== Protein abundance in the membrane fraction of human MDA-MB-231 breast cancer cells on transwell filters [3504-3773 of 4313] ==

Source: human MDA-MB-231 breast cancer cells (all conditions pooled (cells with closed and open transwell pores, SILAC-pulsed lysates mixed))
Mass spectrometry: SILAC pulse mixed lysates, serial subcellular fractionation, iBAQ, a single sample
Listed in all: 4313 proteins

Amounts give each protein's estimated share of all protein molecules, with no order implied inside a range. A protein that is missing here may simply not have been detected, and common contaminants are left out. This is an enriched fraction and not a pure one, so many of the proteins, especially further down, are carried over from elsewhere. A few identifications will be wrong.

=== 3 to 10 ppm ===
ABCC4, ATP-binding cassette sub-family C member 4 [O15439] — usual location: basolateral cell membrane and apical cell membrane
ADGRF5, Adhesion G protein-coupled receptor F5 [Q8IZF2] — usual location: cell membrane
AFG1L, AFG1-like ATPase [Q8WV93] — usual location: mitochondrion
AFG2A, ATPase family gene 2 protein homolog A [Q8NB90] — usual location: cytoplasm and mitochondrion
AKAP10, A-kinase anchor protein 10, mitochondrial [O43572] — usual location: mitochondrion and membrane
ALG5, Dolichyl-phosphate beta-glucosyltransferase [Q9Y673] — usual location: endoplasmic reticulum
ANKRD17, Ankyrin repeat domain-containing protein 17 [O75179] — usual location: cytoplasm and nucleus
AP5M1, AP-5 complex subunit mu-1 [Q9H0R1] — usual location: cytoplasm and cytosol
ARHGEF10, Rho guanine nucleotide exchange factor 10 [O15013]
ARIH1, E3 ubiquitin-protein ligase ARIH1 [Q9Y4X5] — usual location: cytoplasm and nucleus
ARMC6, Armadillo repeat-containing protein 6 [Q6NXE6]
ASAP3, Arf-GAP with SH3 domain, ANK repeat and PH domain-containing protein 3 [Q8TDY4] — usual location: cytoplasm
ASPSCR1, Tether containing UBX domain for GLUT4 [Q9BZE9] — usual location: endomembrane system and endoplasmic reticulum
ATF6, Cyclic AMP-dependent transcription factor ATF-6 alpha [P18850] — usual location: endoplasmic reticulum and Golgi
BCAT2, Branched-chain-amino-acid aminotransferase, mitochondrial [O15382] — usual location: mitochondrion
BCCIP, BRCA2 and CDKN1A-interacting protein [Q9P287] — usual location: nucleus and cytoplasm
BRCC3, Lys-63-specific deubiquitinase BRCC36 [P46736] — usual location: nucleus and cytoplasm
C1GALT1C1, C1GALT1-specific chaperone 1 [Q96EU7] — usual location: membrane
C1orf198, Uncharacterized protein C1orf198 [Q9H425] — usual location: cytoplasm
CAAP1, Caspase activity and apoptosis inhibitor 1 [Q9H8G2]
CCDC93, Coiled-coil domain-containing protein 93 [Q567U6] — usual location: early endosome
CCNDBP1, Cyclin-D1-binding protein 1 [O95273] — usual location: cytoplasm and nucleus
CCNK, Cyclin-K [O75909] — usual location: nucleus
CCNT1, Cyclin-T1 [O60563] — usual location: nucleus
CHD1, Chromodomain-helicase-DNA-binding protein 1 [O14646] — usual location: nucleus and cytoplasm
CHTF18, Chromosome transmission fidelity protein 18 homolog [Q8WVB6] — usual location: nucleus
CLCN2, Chloride channel protein 2 [P51788] — usual location: cell membrane and basolateral cell membrane
CNTNAP1, Contactin-associated protein 1 [P78357] — usual location: membrane and cell junction
COMTD1, Catechol O-methyltransferase domain-containing protein 1 [Q86VU5] — usual location: membrane
COQ8A, Atypical kinase COQ8A, mitochondrial [Q8NI60] — usual location: mitochondrion
CRYBG1, Beta/gamma crystallin domain-containing protein 1 [Q9Y4K1]
CUTC, Copper homeostasis protein cutC homolog [Q9NTM9] — usual location: cytoplasm and nucleus
CYTH3/CYTH2, Cytohesin-3 [O43739] — usual location: cytoplasm and cytosol
DDX41, Probable ATP-dependent RNA helicase DDX41 [Q9UJV9] — usual location: nucleus and cytoplasm
DHFR, Dihydrofolate reductase [P00374] — usual location: mitochondrion and cytoplasm
DPP7, Dipeptidyl peptidase 2 [Q9UHL4] — usual location: lysosome and cytoplasmic vesicle
ECE2, Endothelin-converting enzyme 2 [O60344]
ECPAS, Proteasome adapter and scaffold protein ECM29 [Q5VYK3] — usual location: endoplasmic reticulum and endosome
EDC3, Enhancer of mRNA-decapping protein 3 [Q96F86] — usual location: cytoplasm and p-body
EFHD1, EF-hand domain-containing protein D1 [Q9BUP0] — usual location: mitochondrion
EIF2D, Eukaryotic translation initiation factor 2D [P41214] — usual location: cytoplasm
EMC3, ER membrane protein complex subunit 3 [Q9P0I2] — usual location: endoplasmic reticulum
ENDOG, Endonuclease G, mitochondrial [Q14249] — usual location: mitochondrion
EXOC4, Exocyst complex component 4 [Q96A65] — usual location: midbody and midbody ring
FTH1, Ferritin heavy chain [P02794] — usual location: cytoplasm and lysosome
GABPA, GA-binding protein alpha chain [Q06546] — usual location: nucleus
GGA1, ADP-ribosylation factor-binding protein GGA1 [Q9UJY5] — usual location: Golgi and endosome membrane
GHITM, Growth hormone-inducible transmembrane protein [Q9H3K2] — usual location: mitochondrion
GINS4, DNA replication complex GINS protein SLD5 [Q9BRT9] — usual location: nucleus and chromosome
GPX8, Probable glutathione peroxidase 8 [Q8TED1] — usual location: membrane
GRB10, Growth factor receptor-bound protein 10 [Q13322] — usual location: cytoplasm
HDAC6, Protein deacetylase HDAC6 [Q9UBN7] — usual location: cytoplasm and cytoskeleton
HEATR5B, HEAT repeat-containing protein 5B [Q9P2D3] — usual location: cytoplasm and perinuclear region
HSPA14, Heat shock 70 kDa protein 14 [Q0VDF9] — usual location: cytoplasm and cytosol
IFT74, Intraflagellar transport protein 74 homolog [Q96LB3] — usual location: cell projection and cilium
IGFBP2, Insulin-like growth factor-binding protein 2 [P18065] — usual location: secreted
IK, Protein Red [Q13123] — usual location: nucleus and nucleoplasm
INSR, Insulin receptor [P06213] — usual location: cell membrane and late endosome
IPO4, Importin-4 [Q8TEX9] — usual location: cytoplasm and nucleus
IRF2BPL, Probable E3 ubiquitin-protein ligase IRF2BPL [Q9H1B7] — usual location: nucleus
IRS2, Insulin receptor substrate 2 [Q9Y4H2] — usual location: cytoplasm and cytosol
LAMA5, Laminin subunit alpha-5 [O15230] — usual location: secreted and extracellular space
LENG1, Leukocyte receptor cluster member 1 [Q96BZ8]
MAK16, Protein MAK16 homolog [Q9BXY0] — usual location: nucleus and nucleolus
MAN1A2, Mannosyl-oligosaccharide 1,2-alpha-mannosidase IB [O60476] — usual location: Golgi
MAOA, Amine oxidase [flavin-containing] A [P21397] — usual location: mitochondrion
MAP4K3, Mitogen-activated protein kinase kinase kinase kinase 3 [Q8IVH8]
MARCHF6, E3 ubiquitin-protein ligase MARCHF6 [O60337] — usual location: endoplasmic reticulum
MASTL, Serine/threonine-protein kinase greatwall [Q96GX5] — usual location: cytoplasm and cytoskeleton
MMS19, MMS19 nucleotide excision repair protein homolog [Q96T76] — usual location: nucleus and cytoplasm
MOB2, MOB kinase activator 2 [Q70IA6] — usual location: nucleus and cytoplasm
MTCL2, Microtubule cross-linking factor 2 [O94964] — usual location: cytoplasm and cytoskeleton
MTF2, Metal-response element-binding transcription factor 2 [Q9Y483] — usual location: nucleus
MYO9B, Unconventional myosin-IXb [Q13459] — usual location: cytoplasm and cell cortex
NCBP3, Nuclear cap-binding protein subunit 3 [Q53F19] — usual location: nucleus and cytoplasm
NCK2, Cytoplasmic protein NCK2 [O43639] — usual location: cytoplasm and endoplasmic reticulum
NES, Nestin [P48681]
NMNAT1, Nicotinamide/nicotinic acid mononucleotide adenylyltransferase 1 [Q9HAN9] — usual location: nucleus
NOM1, Nucleolar MIF4G domain-containing protein 1 [Q5C9Z4] — usual location: nucleus and nucleolus
NT5DC2, 5'-nucleotidase domain-containing protein 2 [Q9H857] — usual location: cytoplasm
NUF2, Kinetochore protein Nuf2 [Q9BZD4] — usual location: nucleus and chromosome
NXN, Nucleoredoxin [Q6DKJ4] — usual location: cytoplasm and cytosol
OSBPL6, Oxysterol-binding protein-related protein 6 [Q9BZF3] — usual location: cytoplasm and cytosol
PAPSS1, Bifunctional 3'-phosphoadenosine 5'-phosphosulfate synthase 1 [O43252]
PARP4, Protein mono-ADP-ribosyltransferase PARP4 [Q9UKK3] — usual location: cytoplasm and nucleus
PEG10, Retrotransposon-derived protein PEG10 [Q86TG7] — usual location: extracellular vesicle membrane and cytoplasm
PEX6, Peroxisomal ATPase PEX6 [Q13608] — usual location: cytoplasm and cytosol
PI4K2B, Phosphatidylinositol 4-kinase type 2-beta [Q8TCG2] — usual location: cytoplasm and cytosol
PI4KB, Phosphatidylinositol 4-kinase beta [Q9UBF8] — usual location: endomembrane system and mitochondrion
PKMYT1, Membrane-associated tyrosine- and threonine-specific cdc2-inhibitory kinase [Q99640] — usual location: endoplasmic reticulum and Golgi
PKP4, Plakophilin-4 [Q99569] — usual location: cell junction and desmosome
PLCD1, 1-phosphatidylinositol 4,5-bisphosphate phosphodiesterase delta-1 [P51178]
PLS1, Plastin-1 [Q14651] — usual location: cytoplasm and cell projection
PNISR, Arginine/serine-rich protein PNISR [Q8TF01] — usual location: nucleus
PNO1, RNA-binding protein PNO1 [Q9NRX1] — usual location: nucleus and nucleolus
POLRMT, DNA-directed RNA polymerase, mitochondrial [O00411] — usual location: mitochondrion
PRAG1, Inactive tyrosine-protein kinase PRAG1 [Q86YV5] — usual location: cytoplasm and cell junction
PRKAB1, 5'-AMP-activated protein kinase subunit beta-1 [Q9Y478]
PTPRM, Receptor-type tyrosine-protein phosphatase mu [P28827] — usual location: cell membrane
R3HCC1L, Coiled-coil domain-containing protein R3HCC1L [Q7Z5L2]
RAB4A, Ras-related protein Rab-4A [P20338] — usual location: membrane and cytoplasm
RABGGTB, Geranylgeranyl transferase type-2 subunit beta [P53611]
RBL1, Retinoblastoma-like protein 1 [P28749] — usual location: nucleus
RFC4, Replication factor C subunit 4 [P35249] — usual location: nucleus
RILPL1, RILP-like protein 1 [Q5EBL4] — usual location: cytoplasm and cytosol
RIN1, Ras and Rab interactor 1 [Q13671] — usual location: cytoplasm and membrane
RNF20, E3 ubiquitin-protein ligase BRE1A [Q5VTR2] — usual location: nucleus
ROR1, Inactive tyrosine-protein kinase transmembrane receptor ROR1 [Q01973] — usual location: membrane and cell projection
RPAP2, Putative RNA polymerase II subunit B1 CTD phosphatase RPAP2 [Q8IXW5] — usual location: cytoplasm and nucleus
RPS6KB2, Ribosomal protein S6 kinase beta-2 [Q9UBS0] — usual location: cytoplasm and nucleus
RWDD4, RWD domain-containing protein 4 [Q6NW29]
SAMD9, Sterile alpha motif domain-containing protein 9 [Q5K651] — usual location: cytoplasm
SHARPIN, Sharpin [Q9H0F6] — usual location: cytoplasm and cytosol
SHISA2, Protein shisa-2 homolog [Q6UWI4] — usual location: endoplasmic reticulum
SLC27A3, Long-chain fatty acid transport protein 3 [Q5K4L6] — usual location: mitochondrion
SLC30A6, Zinc transporter 6 [Q6NXT4] — usual location: Golgi
SLC44A1, Choline transporter-like protein 1 [Q8WWI5] — usual location: cell membrane and mitochondrion
SMARCAD1, SWI/SNF-related matrix-associated actin-dependent regulator of chromatin subfamily A containing DEAD/H box 1 [Q9H4L7] — usual location: nucleus and chromosome
SPG7, Mitochondrial inner membrane m-AAA protease component paraplegin [Q9UQ90] — usual location: mitochondrion
STK10, Serine/threonine-protein kinase 10 [O94804] — usual location: cell membrane
SUPT6H, Transcription elongation factor SPT6 [Q7KZ85] — usual location: nucleus
SYDE1, Rho GTPase-activating protein SYDE1 [Q6ZW31]
SYNRG, Synergin gamma [Q9UMZ2] — usual location: cytoplasm and Golgi
TAOK3, Serine/threonine-protein kinase TAO3 [Q9H2K8] — usual location: cytoplasm and cell membrane
TCEA2, Transcription elongation factor A protein 2 [Q15560] — usual location: nucleus
TCP11L1, T-complex protein 11-like protein 1 [Q9NUJ3]
TDP2, Tyrosyl-DNA phosphodiesterase 2 [O95551] — usual location: nucleus and pml body
TFE3, Transcription factor E3 [P19532] — usual location: cytoplasm and cytosol
THOC7, THO complex subunit 7 [Q6I9Y2] — usual location: cytoplasm and nucleus
THUMPD3, tRNA (guanine(6)-N(2))-methyltransferase THUMP3 [Q9BV44] — usual location: cytoplasm
TLR5, Toll-like receptor 5 [O60602] — usual location: cell membrane
TMEM132A, Transmembrane protein 132A [Q24JP5] — usual location: Golgi and endoplasmic reticulum
TP53BP2, Apoptosis-stimulating of p53 protein 2 [Q13625] — usual location: cytoplasm and perinuclear region
TRAM2, Translocating chain-associated membrane protein 2 [Q15035] — usual location: membrane
TREX1, Three-prime repair exonuclease 1 [Q9NSU2] — usual location: nucleus and cytoplasm
TRIM33, RING-type E3 ubiquitin transferase [H0Y612]
TRIM38, E3 ubiquitin-protein ligase TRIM38 [O00635] — usual location: cytoplasm
TSTD1, Thiosulfate:glutathione sulfurtransferase [Q8NFU3] — usual location: cytoplasm and perinuclear region
TTC12, Tetratricopeptide repeat protein 12 [Q9H892] — usual location: cytoplasm
TTLL12, Tubulin--tyrosine ligase-like protein 12 [Q14166] — usual location: cytoplasm and midbody
TUFT1, Tuftelin [Q9NNX1] — usual location: secreted
UAP1L1, UDP-N-acetylhexosamine pyrophosphorylase-like protein 1 [Q3KQV9]
UBE3C, Ubiquitin-protein ligase E3C [Q15386]
UCKL1, Uridine-cytidine kinase-like 1 [Q9NWZ5] — usual location: cytoplasm and nucleus
URGCP, Up-regulator of cell proliferation [Q8TCY9] — usual location: cytoplasm and nucleus
VPS18, Vacuolar protein sorting-associated protein 18 homolog [Q9P253] — usual location: late endosome membrane and lysosome
VPS33B, Vacuolar protein sorting-associated protein 33B [Q9H267] — usual location: late endosome membrane and lysosome
WASL, Actin nucleation-promoting factor WASL [O00401] — usual location: cytoplasm and cytoskeleton
XPA, DNA repair protein complementing XP-A cells [P23025] — usual location: nucleus
ZC3H7A, Zinc finger CCCH domain-containing protein 7A [Q8IWR0] — usual location: nucleus
ZMYND11, Zinc finger MYND domain-containing protein 11 [Q15326] — usual location: nucleus and chromosome
ZNF511, Zinc finger protein 511 [Q8NB15] — usual location: nucleus

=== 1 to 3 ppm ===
ACBD6, Acyl-CoA-binding domain-containing protein 6 [Q9BR61] — usual location: cytoplasm and nucleus
ACTBL2, Beta-actin-like protein 2 [Q562R1] — usual location: cytoplasm and cytoskeleton
ADRB2, Beta-2 adrenergic receptor [P07550] — usual location: cell membrane and early endosome
AIFM2, Ferroptosis suppressor protein 1 [Q9BRQ8] — usual location: lipid droplet and cell membrane
AKAP8, A-kinase anchor protein 8 [O43823] — usual location: nucleus and nucleolus
AKR1C1/AKR1C2, Aldo-keto reductase family 1 member C1 [Q04828] — usual location: cytoplasm and cytosol
AP2A2, AP-2 complex subunit alpha-2 [O94973] — usual location: cell membrane and membrane
ARHGAP5, Rho GTPase-activating protein 5 [Q13017] — usual location: cytoplasm and cell membrane
ARHGEF28, Rho guanine nucleotide exchange factor 28 [Q8N1W1] — usual location: cytoplasm and cell membrane
ASMTL, Probable bifunctional dTTP/UTP pyrophosphatase/methyltransferase protein [O95671]
ATP9B, Probable phospholipid-transporting ATPase IIB [O43861] — usual location: Golgi
ATXN3, Ataxin-3 [P54252] — usual location: nucleus and lysosome
BCAS3, BCAS3 microtubule associated cell migration factor [Q9H6U6] — usual location: nucleus and cytoplasm
BRAT1, Integrator complex assembly factor BRAT1 [Q6PJG6] — usual location: nucleus and cytoplasm
C19orf25, UPF0449 protein C19orf25 [Q9UFG5]
CALCOCO2, Calcium-binding and coiled-coil domain-containing protein 2 [Q13137] — usual location: cytoplasm and perinuclear region
CENPE, Centromere-associated protein E [Q02224] — usual location: chromosome and centromere
CEP55, Centrosomal protein of 55 kDa [Q53EZ4] — usual location: cytoplasm and cytoskeleton
CEPT1, Choline/ethanolaminephosphotransferase 1 [Q9Y6K0] — usual location: endoplasmic reticulum and nucleus
CFAP54, Cilia- and flagella-associated protein 54 [Q96N23] — usual location: cytoplasm and cytoskeleton
CHERP, Calcium homeostasis endoplasmic reticulum protein [Q8IWX8] — usual location: cytoplasm and perinuclear region
CIAO3, Cytosolic iron-sulfur assembly component 3 [Q9H6Q4]
CLASP1, CLIP-associating protein 1 [Q7Z460] — usual location: cytoplasm and cytoskeleton
CNST, Consortin [Q6PJW8] — usual location: cell membrane and Golgi
COPRS, Coordinator of PRMT5 and differentiation stimulator [Q9NQ92] — usual location: nucleus
CPVL, Probable serine carboxypeptidase CPVL [Q9H3G5]
CRLF3, Cytokine receptor-like factor 3 [Q8IUI8] — usual location: cytoplasm
CRNN, Cornulin [Q9UBG3] — usual location: cytoplasm
CUL1, Cullin-1 [Q13616]
DAXX, Death domain-associated protein 6 [Q9UER7] — usual location: cytoplasm and nucleus
ECT2, Protein ECT2 [Q9H8V3] — usual location: nucleus and cytoplasm
ELP5, Elongator complex protein 5 [Q8TE02] — usual location: nucleus and cytoplasm
EXOC1, Exocyst complex component 1 [Q9NV70] — usual location: midbody and midbody ring
EXOC6, Exocyst complex component 6 [Q8TAG9] — usual location: cytoplasm and perinuclear region
FUT11, GDP-fucose protein O-fucosyltransferase 4 [Q495W5] — usual location: endoplasmic reticulum
GAA, Lysosomal alpha-glucosidase [P10253] — usual location: lysosome
GEMIN2, Gem-associated protein 2 [O14893] — usual location: nucleus and gem
GNE, Bifunctional UDP-N-acetylglucosamine 2-epimerase/N-acetylmannosamine kinase [Q9Y223] — usual location: cytoplasm and cytosol
GTF2E2, Transcription initiation factor IIE subunit beta [P29084] — usual location: nucleus
GTF3C5, General transcription factor 3C polypeptide 5 [Q9Y5Q8] — usual location: nucleus
GTPBP1, GTP-binding protein 1 [O00178] — usual location: cytoplasm
HAUS4, HAUS augmin-like complex subunit 4 [Q9H6D7] — usual location: cytoplasm and cytoskeleton
HIF1AN, Hypoxia-inducible factor 1-alpha inhibitor [Q9NWT6] — usual location: nucleus and cytoplasm
JUND, Transcription factor JunD [P17535] — usual location: nucleus
KIAA1143, Uncharacterized protein KIAA1143 [Q96AT1]
KLC3, Kinesin light chain 3 [Q6P597] — usual location: cytoplasm and cytoskeleton
KLF16, Krueppel-like factor 16 [Q9BXK1] — usual location: nucleus
LEO1, RNA polymerase-associated protein LEO1 [Q8WVC0] — usual location: nucleus
LGALSL, Galectin-related protein [Q3ZCW2]
MAGI1, Membrane-associated guanylate kinase, WW and PDZ domain-containing protein 1 [Q96QZ7] — usual location: cell junction and tight junction
MAP2K7, Dual specificity mitogen-activated protein kinase kinase 7 [O14733] — usual location: nucleus and cytoplasm
MAP4K5, Mitogen-activated protein kinase kinase kinase kinase 5 [Q9Y4K4] — usual location: cytoplasm
MAPK7, Mitogen-activated protein kinase 7 [Q13164] — usual location: cytoplasm and nucleus
MGRN1, E3 ubiquitin-protein ligase MGRN1 [O60291] — usual location: early endosome and cytoplasm
MST1R, Macrophage-stimulating protein receptor [Q04912] — usual location: membrane
MTERF3, Transcription termination factor 3, mitochondrial [Q96E29] — usual location: mitochondrion
NAA30, N-alpha-acetyltransferase 30 [Q147X3] — usual location: cytoplasm and nucleus
NDUFV1, NADH dehydrogenase [ubiquinone] flavoprotein 1, mitochondrial [P49821] — usual location: mitochondrion
NHSL3, NHS-like protein 3 [Q9P206]
NRDC, Nardilysin [O43847] — usual location: mitochondrion and cell projection
PAIP1, Polyadenylate-binding protein-interacting protein 1 [Q9H074] — usual location: cytoplasm
PAM, Peptidyl-glycine alpha-amidating monooxygenase [P19021] — usual location: cytoplasmic vesicle and secretory vesicle membrane
PARG, Poly(ADP-ribose) glycohydrolase [Q86W56] — usual location: nucleus and cytoplasm
PDCD10, Programmed cell death protein 10 [Q9BUL8] — usual location: cytoplasm and Golgi
PIK3C2A, Phosphatidylinositol 4-phosphate 3-kinase C2 domain-containing subunit alpha [O00443] — usual location: cell membrane and cytoplasmic vesicle
PIP4K2B, Phosphatidylinositol 5-phosphate 4-kinase type-2 beta [P78356] — usual location: endoplasmic reticulum and cell membrane
PITPNM3, Membrane-associated phosphatidylinositol transfer protein 3 [Q9BZ71] — usual location: endomembrane system
PLAU, Urokinase-type plasminogen activator [P00749] — usual location: secreted
PLCD3, 1-phosphatidylinositol 4,5-bisphosphate phosphodiesterase delta-3 [Q8N3E9] — usual location: membrane and cytoplasm
PMVK, Phosphomevalonate kinase [Q15126] — usual location: cytoplasm and cytosol
POLA2, DNA polymerase alpha subunit B [Q14181] — usual location: nucleus
POLR3D, DNA-directed RNA polymerase III subunit RPC4 [P05423] — usual location: nucleus
PPL, Periplakin [O60437] — usual location: cell junction and desmosome
PRKCI, Protein kinase C iota type [P41743] — usual location: cytoplasm and membrane
PRKD2, Serine/threonine-protein kinase D2 [Q9BZL6] — usual location: cytoplasm and cell membrane
PTPRG, Receptor-type tyrosine-protein phosphatase gamma [P23470] — usual location: membrane
RABEP2, Rab GTPase-binding effector protein 2 [Q9H5N1] — usual location: cytoplasm and early endosome
RBM22, Pre-mRNA-splicing factor RBM22 [Q9NW64] — usual location: nucleus and cytoplasm
RBM7, RNA-binding protein 7 [Q9Y580] — usual location: nucleus and nucleoplasm
RCSD1, CapZ-interacting protein [Q6JBY9]
RINT1, RAD50-interacting protein 1 [Q6NUQ1] — usual location: cytoplasm and endoplasmic reticulum
RIT1, GTP-binding protein Rit1 [Q92963] — usual location: cell membrane
RNF213, E3 ubiquitin-protein ligase RNF213 [Q63HN8] — usual location: cytoplasm and cytosol
RPRD2, Regulation of nuclear pre-mRNA domain-containing protein 2 [Q5VT52]
RSBN1, Lysine-specific demethylase 9 [Q5VWQ0] — usual location: nucleus
RSPRY1, RING finger and SPRY domain-containing protein 1 [Q96DX4] — usual location: secreted
SHKBP1, SH3KBP1-binding protein 1 [Q8TBC3] — usual location: lysosome
SHROOM3, Protein Shroom3 [Q8TF72] — usual location: cell junction and adherens junction
SIRT1, NAD-dependent protein deacetylase sirtuin-1 [Q96EB6] — usual location: nucleus and pml body
SIRT3, NAD-dependent protein deacetylase sirtuin-3, mitochondrial [Q9NTG7] — usual location: mitochondrion
SMTN, Smoothelin [P53814] — usual location: cytoplasm and cytoskeleton
SP1, Transcription factor Sp1 [P08047] — usual location: nucleus and cytoplasm
SPINDOC, Spindlin interactor and repressor of chromatin-binding protein [Q9BUA3] — usual location: nucleus and chromosome
SRSF8, Serine/arginine-rich splicing factor 8 [Q9BRL6] — usual location: nucleus
STAT2, Signal transducer and activator of transcription 2 [P52630] — usual location: cytoplasm and nucleus
STRIP1, Striatin-interacting protein 1 [Q5VSL9] — usual location: cytoplasm
TAF7, Transcription initiation factor TFIID subunit 7 [Q15545] — usual location: nucleus
TAGLN, Transgelin [Q01995] — usual location: cytoplasm
TAOK1, Serine/threonine-protein kinase TAO1 [Q7L7X3] — usual location: cytoplasm
TMEM179B, Transmembrane protein 179B [Q7Z7N9] — usual location: membrane
TOR4A, Torsin-4A [Q9NXH8] — usual location: membrane
TRAPPC8, Trafficking protein particle complex subunit 8 [Q9Y2L5] — usual location: Golgi
TRIM21, E3 ubiquitin-protein ligase TRIM21 [P19474] — usual location: cytoplasm and cytoplasmic vesicle
TRMT61B, tRNA (adenine(58)-N(1))-methyltransferase, mitochondrial [Q9BVS5] — usual location: mitochondrion
TSC2, Tuberin [P49815] — usual location: lysosome and cytoplasm
UBE2Q1, Ubiquitin-conjugating enzyme E2 Q1 [Q7Z7E8] — usual location: nucleus and cell projection
UBE4B, Ubiquitin conjugation factor E4 B [O95155] — usual location: cytoplasm and nucleus
UBL4A, Ubiquitin-like protein 4A [P11441] — usual location: cytoplasm and cytosol
UBR2, E3 ubiquitin-protein ligase UBR2 [Q8IWV8] — usual location: nucleus and chromosome
VAV2, Guanine nucleotide exchange factor VAV2 [P52735]
VCPIP1, Deubiquitinating protein VCPIP1 [Q96JH7] — usual location: nucleus and cytoplasm
VPS41, Vacuolar protein sorting-associated protein 41 homolog [P49754] — usual location: endosome membrane and late endosome membrane
VPS53, Vacuolar protein sorting-associated protein 53 homolog [Q5VIR6] — usual location: Golgi and endosome membrane
WASHC2C, WASH complex subunit 2C [Q9Y4E1] — usual location: early endosome membrane and cell membrane
WDR13, WD repeat-containing protein 13 [Q9H1Z4] — usual location: nucleus
WDR48, WD repeat-containing protein 48 [Q8TAF3] — usual location: nucleus and cytoplasm
ZFP91, E3 ubiquitin-protein ligase ZFP91 [Q96JP5] — usual location: nucleus
ZNF598, E3 ubiquitin-protein ligase ZNF598 [Q86UK7] — usual location: cytoplasm and cytosol